At4g13350 – NSP (nuclear shuttle protein)-interacting GTPase in Arabidopsis thaliana [AT4G13350]

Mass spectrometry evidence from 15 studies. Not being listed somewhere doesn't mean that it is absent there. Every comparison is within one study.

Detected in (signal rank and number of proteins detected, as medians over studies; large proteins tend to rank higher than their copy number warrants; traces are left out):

• leaf epidermis (Arabidopsis thaliana with Fusarium graminearum) | rank 1500 of 3600 (1 study)
• leaf epidermis | rank 1700 of 3700 (1 study)
• leaf | rank 1700 of 3000 (3 studies, 1600 to 2800)
• root | rank 3100 of 7100 (2 studies, 2800 to 3500)
• seedling | rank 3100 of 4900 (4 studies, 2900 to 3200)

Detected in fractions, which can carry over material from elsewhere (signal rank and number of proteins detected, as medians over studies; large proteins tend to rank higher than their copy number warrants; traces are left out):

• cultured cells, clathrin-coated vesicles | rank 160 of 3400 (1 study)

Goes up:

• whole seedlings of Arabidopsis thaliana Col-0 grown 3 days in the dark | 72 h white light vs 0 h (etiolated) | 2.5x (n=3)
• whole seedlings of Arabidopsis thaliana Col-0 grown 3 days in the dark | 96 h white light vs 0 h (etiolated) | 2.3x (n=3)

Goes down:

• Arabidopsis thaliana Col-0 plants | carbon starvation vs control with carbon | 2.5x (n=4)
• Arabidopsis thaliana plants | carbon starvation vs control with carbon, in atg7 knockout | 1.8x (n=4)
• Arabidopsis thaliana plants | carbon starvation vs control with carbon, in atg8 nine-gene mutant | 2x (n=4)

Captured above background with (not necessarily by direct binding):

• streptavidin-enriched biotinylated proteins from aerial parts of estradiol-induced transgenic Arabidopsis thaliana plants | MKK1-TurboID pull-down vs TurboID alone | quantified only in MKK1-TurboID (n=3)
• transgenic Arabidopsis thaliana seedlings expressing TurboID fusions, grown 16 days on 14N or 15N medium | BIN2-YFP-TurboID vs YFP-YFP-TurboID proximity labeling | 14x (n=2)

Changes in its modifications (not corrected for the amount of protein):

• S158 phosphorylation (AT4G13350): Arabidopsis thaliana suspension cell cultures | phosphate vs phosphate-starved | 2.8x lower (n=4)
• S158 phosphorylation (AT4G13350): Arabidopsis thaliana suspension cell cultures | phosphite vs phosphate-starved | 3x lower (n=3)
• S159 phosphorylation (AT4G13350): Arabidopsis thaliana suspension cell cultures | phosphate vs phosphate-starved | 3.2x lower (n=4)
• S159 phosphorylation (AT4G13350): Arabidopsis thaliana suspension cell cultures | phosphite vs phosphate-starved | 3.8x lower (n=3)